## LPE P-18:0

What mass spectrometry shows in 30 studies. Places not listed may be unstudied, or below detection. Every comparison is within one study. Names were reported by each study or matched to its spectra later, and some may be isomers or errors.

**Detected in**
- blood plasma (Mus musculus) [5 studies]
- blood plasma (Homo sapiens) [3 studies]
- blood serum (Homo sapiens) [3 studies]
- feces (Mus musculus) [2 studies]
- right ventricle (Ovis aries) [2 studies]
- subcutaneous adipose tissue (Homo sapiens) [1 study]
- visceral adipose tissue (Homo sapiens) [1 study]
- aortic valve (Homo sapiens) [1 study]
- frontal cortex (Homo sapiens) [1 study]
- temporal cortex (Brodmann area 38) (Homo sapiens) [1 study]
- HT-1080 cells (Homo sapiens) [1 study]
- cecal contents (Mus musculus) [1 study]
- cecal contents (Mus musculus with Clostridioides difficile) [1 study]
- heart (Mus musculus) [1 study]
- entorhinal cortex (Mus musculus) [1 study]
- primary visual cortex (Mus musculus) [1 study]
- heart ventricle (Mus musculus) [1 study]
- cerebrum (Mus musculus) [1 study]
- spinal cord (Mus musculus) [1 study]
- liver (Mus musculus) [1 study]
- brain (Mus musculus) [1 study]
- optic tectum (Xenopus laevis) [1 study]

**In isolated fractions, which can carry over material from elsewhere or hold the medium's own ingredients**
- frontal cortex, extracellular vesicles (Homo sapiens) [2 studies]
- skeletal muscle, mitochondria (Homo sapiens) [1 study]
- heart, mitochondria (Mus musculus) [1 study]
- kidney cortex, mitochondria (Rattus norvegicus) [1 study]

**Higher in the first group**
- tricuspid aortic valve tissue from female patients with fibro-calcific aortic valve disease; fibrotic vs mildly diseased section: 2.5-fold (n=6)
- tricuspid aortic valve tissue from female patients with fibro-calcific aortic valve disease; calcific vs mildly diseased section: 3.4-fold (n=6)
- tricuspid aortic valve tissue from male patients with fibro-calcific aortic valve disease; calcific vs mildly diseased section: 1.6-fold (n=8)
- bicuspid aortic valve tissue from male patients with fibro-calcific aortic valve disease; calcific vs mildly diseased section: 2.5-fold (n=4)
- cecal content of cefoperazone-treated adult C57BL/6 mice; 30 h after C. difficile challenge vs before challenge: 3.9-fold (n=7)
- ventricles of 26-week-old female mice; alkylglycerol diet vs standard chow, in dilated cardiomyopathy: 2.1-fold (n=7)
- ventricles of 26-week-old female mice; alkylglycerol diet vs standard chow, in non-transgenic mice: 1.9-fold (n=11)
- ventricles of 26-week-old male mice; alkylglycerol diet vs standard chow, in dilated cardiomyopathy: 1.9-fold (n=8)

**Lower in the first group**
- serum of adult people; sepsis-induced indirect (extrapulmonary) ARDS vs healthy controls: 5-fold (n=30)
- serum of adult people; sepsis-induced direct (pulmonary) ARDS vs healthy controls: 4.9-fold (n=30)
- serum of adult humans with gallstone disease vs serum of adult humans; gallstone disease with Liver-Gallbladder Damp-Heat syndrome vs healthy: 2.6-fold (n=28)
- feces of adult C57BL/6 mice; specific-pathogen-free microbiota vs germ-free: 4-fold (n=6)
- left ventricle heart tissue of mice; infarct region 3 h after ischemia/reperfusion vs sham control: 1.6-fold (n=6)
- ventricles of 26-week-old female mice; dilated cardiomyopathy vs non-transgenic, both on standard chow: 2-fold (n=8)
- ventricles of 26-week-old male mice; dilated cardiomyopathy vs non-transgenic, both on standard chow: 1.6-fold (n=7)
- ventricles of approximately 20-week-old female FVB/N mice; caPI3K transgene (homozygous) vs non-transgenic, females: 1.9-fold (n=12)